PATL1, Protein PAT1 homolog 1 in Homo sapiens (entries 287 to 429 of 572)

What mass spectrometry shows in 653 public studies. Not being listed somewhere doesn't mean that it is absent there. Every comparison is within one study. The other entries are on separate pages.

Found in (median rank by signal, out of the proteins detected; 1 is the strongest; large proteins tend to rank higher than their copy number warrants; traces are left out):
- HK-2 cells (Homo sapiens with Severe acute respiratory syndrome coronavirus 2); no. 2700 of 4300 (1 study)
- dental pulp stem cells; no. 2700 of 4400 (1 study)
- MOLM-13 cells; no. 3600 of 7600 (2 studies, 3600 to 3700)
- CD34+ hematopoietic stem/progenitor cells; no. 3500 of 7000 (1 study)
- HBEC3-KT cells; no. 2900 of 4600 (1 study)
- Caco-2 cells (Homo sapiens with Severe acute respiratory syndrome coronavirus 2); no. 3000 of 5200 (3 studies, 1800 to 3300)
- KCNR cells; no. 3900 of 8700 (1 study)
- monocyte-derived mature dendritic cells; no. 2600 of 3900 (1 study)
- A549 cells (Homo sapiens with Human adenovirus C serotype 5); no. 3200 of 5600 (1 study)
- A549-ACE2 cells; no. 3200 of 5700 (3 studies, 3000 to 3300)
- HepG2 cells; no. 3700 of 7700 (13 studies, middle half 3300 to 4400)
- OCI-AML2 cells; no. 3100 of 5200 (2 studies, 2400 to 3700)
- iPSC-derived neuronal cells; no. 3700 of 7600 (1 study)
- luminal progenitor cells; no. 3300 of 5800 (1 study)
- WM239A cells; no. 3600 of 7200 (1 study)
- SCC13 cells; no. 2800 of 4400 (1 study)
- hepatocytes; no. 3100 of 5200 (1 study)
- liver; no. 3300 of 5800 (4 studies, 2500 to 4800)
- ARPE-19 cells; no. 3900 of 8300 (1 study)
- limbal epithelial stem cells; no. 2800 of 4100 (1 study)
- DAOY cells; no. 3300 of 5900 (2 studies, 3000 to 3700)
- lung; no. 4300 of 9800 (2 studies, 3500 to 5100)
- monocytes; no. 2700 of 3900 (1 study)
- gingival fibroblasts (Homo sapiens with Human alphaherpesvirus 1); no. 3100 of 5200 (1 study)
- A431 cells; no. 3900 of 8000 (2 studies, 2700 to 5100)
- Caco-2 cells; no. 3200 of 5200 (5 studies, 1200 to 3300)
- peripheral blood mononuclear cells; no. 3400 of 5900 (3 studies, 3100 to 3700)
- neural progenitor cells; no. 3700 of 7300 (3 studies, 3500 to 4600)
- H9 embryonic stem cells; no. 3000 of 4600 (1 study)
- HEK293A cells; no. 2900 of 4400 (1 study)
- iPSC-derived neurons; no. 4000 of 8200 (2 studies, 3600 to 4400)
- A549-ACE2 cells (Homo sapiens with Severe acute respiratory syndrome-related coronavirus); no. 3400 of 5700 (1 study)
- AML cells; no. 3500 of 6200 (2 studies, 3300 to 3700)
- HUVEC; no. 3900 of 7500 (4 studies, 1900 to 4600)
- pancreatic stellate cells; no. 2900 of 4200 (1 study)
- vertebra bone marrow; no. 3300 of 5400 (1 study)
- kidney; no. 3600 of 6400 (1 study)
- OCI-AML5 cells; no. 3500 of 5900 (1 study)
- HEL92.1.7 cells; no. 3500 of 5800 (1 study)
- TEX cells; no. 3700 of 6800 (1 study)
- CD4+ T cells; no. 4000 of 7700 (3 studies, 1800 to 4200)
- endothelial cells; no. 3000 of 4300 (1 study)
- iPSC-derived microglia; no. 3700 of 6500 (1 study)
- cerebral organoids; no. 4000 of 7500 (3 studies, 2800 to 4200)
- cardiac organoids; no. 3700 of 6600 (1 study)
- jejunal enterocytes; no. 3600 of 6200 (1 study)
- EOL-1 cells; no. 3600 of 5900 (1 study)
- kidney endothelial cells; no. 4300 of 8500 (1 study)
- dermal fibroblasts; no. 3600 of 5900 (5 studies, 3000 to 3900)
- SK-N-BE(2) cells (Homo sapiens with Human alphaherpesvirus 3); no. 3500 of 5600 (1 study)
- BE(2)-C cells; no. 4000 of 7400 (1 study)
- pancreatic tumor; no. 4300 of 8200 (2 studies, 4200 to 4300)
- liver sinusoidal endothelial cells; no. 3900 of 6800 (1 study)
- lung endothelial cells; no. 4300 of 8500 (1 study)
- Capan-2 cells; no. 3300 of 4900 (1 study)
- PEO1 cells; no. 3700 of 6300 (1 study)
- brain microvascular endothelial cells; no. 3800 of 6500 (2 studies, 3600 to 4000)
- U251 cells; no. 3800 of 6600 (2 studies, 3000 to 4700)
- BJ-5ta cells; no. 3800 of 6400 (1 study)
- brain endothelial cells; no. 4400 of 8500 (1 study)
- double-positive cells; no. 3600 of 5800 (1 study)
- SKM-1 cells; no. 3700 of 6000 (1 study)
- cultured adipocytes; no. 3700 of 6000 (1 study)
- MD55A3 cells; no. 4200 of 7700 (1 study)
- medulloblastoma tumor; no. 4300 of 8300 (1 study)
- ME-1 cells; no. 3600 of 5800 (1 study)
- jejunal mucosa; no. 3800 of 6400 (1 study)
- HCT116 cells; no. 3900 of 6700 (15 studies, middle half 3600 to 4300)
- ovarian tumor; no. 4100 of 7300 (3 studies, 3900 to 4400)
- ML-2 cells; no. 3600 of 5800 (1 study)
- neurons; no. 3600 of 5800 (1 study)
- cholangiocytes; no. 4100 of 7500 (1 study)
- CD4+ CAR-T cells; no. 3400 of 5100 (1 study)
- SIG-M5 cells; no. 3700 of 5800 (1 study)
- medulloblastoma; no. 4200 of 7700 (2 studies, 4200 to 4300)
- HPAF-II cells; no. 3400 of 4900 (1 study)
- left atrium; no. 3500 of 5300 (1 study)
- umbilical vein endothelial cells; no. 3700 of 5900 (2 studies, 3000 to 4400)
- pluripotent stem cells; no. 3700 of 5600 (1 study)
- LNCaP cells; no. 3900 of 6400 (4 studies, 3300 to 4500)
- iPSC-derived astrocytes; no. 4100 of 6900 (3 studies, 4000 to 4400)
- midbrain organoids; no. 3900 of 6300 (1 study)
- VCaP cells; no. 4100 of 7100 (1 study)
- microglia; no. 4200 of 7200 (1 study)
- LGG275 astrocytoma cells; no. 3600 of 5300 (1 study)
- PLB-985 cells; no. 3800 of 5900 (1 study)
- prostate cancer organoids; no. 4200 of 7100 (1 study)
- iPSC-derived cardiac cells; no. 4200 of 6800 (1 study)
- hESC-derived organoids; no. 4300 of 7200 (1 study)
- patient-derived tumoroids; no. 4200 of 6600 (1 study)
- aortic endothelial cells; no. 4800 of 8600 (1 study)
- A375R cells; no. 3900 of 5600 (1 study)
- telencephalic organoids; no. 4000 of 5900 (1 study)
- iPSC-derived dopaminergic neurons; no. 4900 of 8800 (1 study)
- soleus muscle; no. 4000 of 5800 (1 study)
- bone marrow mesenchymal stromal cells; no. 4000 of 5800 (1 study)
- peripheral blood leukemia cells; no. 4000 of 5800 (1 study)
- liver endothelial cells; no. 4800 of 8400 (1 study)
- SEM cells; no. 4700 of 8100 (1 study)
- PL-21 cells; no. 4000 of 5700 (1 study)
- mobilized peripheral blood CD34+ cells; no. 4800 of 8300 (1 study)
- kidney tubulointerstitium; no. 4400 of 6800 (1 study)
- MCF7 and T47D cells; no. 4500 of 7400 (1 study)
- heart left ventricle; no. 4400 of 6800 (2 studies, 3500 to 5200)
- HPAC cells; no. 4200 of 6100 (1 study)
- iPSC-derived astrocytes (Homo sapiens with JC polyomavirus); no. 4700 of 7600 (1 study)
- pericytes; no. 4300 of 6500 (1 study)
- cardiac endothelial cells; no. 4900 of 8400 (1 study)
- metastatic pancreatic ductal adenocarcinoma tumor; no. 4500 of 7000 (1 study)
- Flp-In T-REx 293 cells; no. 4900 of 8300 (1 study)
- VL-17A cells; no. 4200 of 6100 (1 study)
- articular chondrocytes; no. 4700 of 7200 (1 study)
- thoracic aorta; no. 4500 of 6800 (1 study)
- pancreas; no. 4400 of 6400 (1 study)
- exocrine pancreas; no. 4600 of 6700 (1 study)
- blood outgrowth endothelial cells; no. 5100 of 8300 (1 study)
- iPSC-derived cardiomyocytes; no. 4600 of 6500 (3 studies, 4200 to 4800)
- skin organoid epidermis; no. 4700 of 7100 (1 study)
- breast tumor; no. 4700 of 6700 (1 study)
- valve interstitial cells; no. 5000 of 7600 (1 study)
- pancreatic islets; no. 4800 of 6900 (1 study)
- liver metastasis; no. 4900 of 7000 (1 study)
- OV231 cells; no. 5000 of 7200 (1 study)
- endothelial colony forming cells; no. 5600 of 8300 (1 study)

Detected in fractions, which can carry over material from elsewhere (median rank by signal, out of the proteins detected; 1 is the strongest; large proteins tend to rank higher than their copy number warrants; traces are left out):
- fibroblasts, cytosol; no. 1600 of 6100 (1 study)
- Huh7 cells, cytoplasm; no. 1600 of 5700 (1 study)
- fibroblasts, cytosol (Homo sapiens with Murine respirovirus); no. 1600 of 5900 (1 study)
- fibroblasts, organelles (Homo sapiens with Murine respirovirus); no. 1800 of 6700 (1 study)

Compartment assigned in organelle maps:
- nucleus; Flp-In 293 cells, U2OS cells, THP-1 cells, CFBE41o- cells
- cytosol, including cytoskeleton; HCC827 cells, NCI-H322 cells, U251 cells

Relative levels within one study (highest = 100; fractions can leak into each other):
- HCC1187 cells 100, HCC1937 cells 74, HCC1954 cells 70, BT-549 cells 67, down to MCF7 cells 50
- KG-1a cells 100, SET-2 cells 78, SD-1 cells 67, U-937 cells 66, down to HL-60 cells 21
- RPMI-7951 cells 100, SK-MEL-1 cells 93, SH-4 cells 91, SK-MEL-3 cells 75, down to A375 cells 50
- COR-L24 cells 100, TT cells 64, SU.86.86 cells 50, KYSE-270 cells 45
- HEK293T cells 100, U2OS cells 96, RPE1 cells 86, HCT116 cells 53
- Huh7 cells 100, HLE cells 61, Hep3B cells 59, HLF cells 52, down to SNU-387 cells 22
- NCI-H1975 cells 100, SK-MEL-147 cells 99, BLM cells 96, Jurkat cells 91, down to MCF7 cells 33
- AsPC-1 cells 100, Panc 10.05 cells 90, MIA PaCa-2 cells 75, SW1990 cells 73, down to PANC-1 cells 38
- fractions of neural stem cells: cytosol 100, whole 88, nucleus 42

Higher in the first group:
- EBV infection (4 days) vs uninfected, in primary B cells isolated from human peripheral blood and cultured: 1.6-fold (n=3)
- EBV infection (7 days) vs uninfected, in primary B cells isolated from human peripheral blood and cultured: 1.8-fold (n=3)
- EBV infection (14 days) vs uninfected, in primary B cells isolated from human peripheral blood and cultured: 1.6-fold (n=3)